== Dmel\CG7272 (Sugar transporter SWEET), Drosophila melanogaster ==

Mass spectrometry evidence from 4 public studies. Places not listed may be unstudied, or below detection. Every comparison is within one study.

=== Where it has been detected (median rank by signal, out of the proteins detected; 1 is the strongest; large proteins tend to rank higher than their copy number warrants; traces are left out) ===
• midgut; #1400 of 2400 (1 study)

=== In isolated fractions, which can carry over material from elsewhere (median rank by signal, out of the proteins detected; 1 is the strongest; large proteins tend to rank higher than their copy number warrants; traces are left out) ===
• Kc167 cells, nucleus; #510 of 3600 (1 study)
• L2-4 cells, membranes; #880 of 3900 (1 study)
• S2 cells, lipid droplets; #970 of 4100 (1 study)